# Homo sapiens Loss of heterozygosity 12 chromosomal region 1 protein (LOH12CR1) [G3V1P3]

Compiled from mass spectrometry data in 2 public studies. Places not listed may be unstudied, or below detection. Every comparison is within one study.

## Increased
- human Ff-I01 iPSCs differentiated into hepatocyte-like cells in 2D culture; day 11 of differentiation vs day 0 iPSCs: 1.5-fold (n=3)
- human Ff-I01 iPSCs differentiated into hepatocyte-like cells in 2D culture; day 13 of differentiation vs day 0 iPSCs: 1.9-fold (n=3)
- human Ff-I01 iPSCs differentiated into hepatocyte-like cells in 2D culture; day 17 of differentiation vs day 0 iPSCs: 3.4-fold (n=2)
- human Ff-I01 iPSCs differentiated into hepatocyte-like cells in 2D culture; day 21 of differentiation vs day 0 iPSCs: 2.1-fold (n=3)

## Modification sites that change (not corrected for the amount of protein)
- S56 phosphorylation (G3V1P3): human pluripotent stem cells differentiating into cerebral organoids; 8 days vs 0 min of differentiation: 1.3-fold higher (n=4)